ywjA – Uncharacterized ABC transporter ATP-binding protein YwjA, Bacillus subtilis [P45861]

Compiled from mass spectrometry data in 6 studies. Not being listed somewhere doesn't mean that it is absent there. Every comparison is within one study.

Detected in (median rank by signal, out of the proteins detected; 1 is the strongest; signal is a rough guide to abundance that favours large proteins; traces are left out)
cultured cells	#950 of 1700 (4 studies, 420 to 1200)
pellicle biofilm	#1200 of 2500 (1 study)

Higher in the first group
20 h vs 8 h of biofilm growth [pellicle biofilm of Bacillus subtilis NCIB 3610]: 3.9-fold (n=3)
32 h vs 8 h of biofilm growth [pellicle biofilm of Bacillus subtilis NCIB 3610]: 2.5-fold (n=3)

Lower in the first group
3% ethanol (60 min) vs untreated, in stressosome deletion strain [Bacillus subtilis PY79 cells with clean deletion of rsbRA-rsbS and all other stressosome components]: 2.1-fold (n=3)
3% ethanol (60 min) vs untreated, in rsbRA/rsbS stop-codon strain [Bacillus subtilis PY79 cells with stop codons in rsbRA and rsbS and deletion of other stressosome components]: 2.4-fold (n=3)
30 min at 54 °C vs before heat shock, ymcA deletion [Bacillus subtilis cultures grown in LB medium at 37 °C]: 4.3-fold (n=3)
60 min at 54 °C vs before heat shock, ymcA deletion [Bacillus subtilis cultures grown in LB medium at 37 °C]: 2.9-fold (n=3)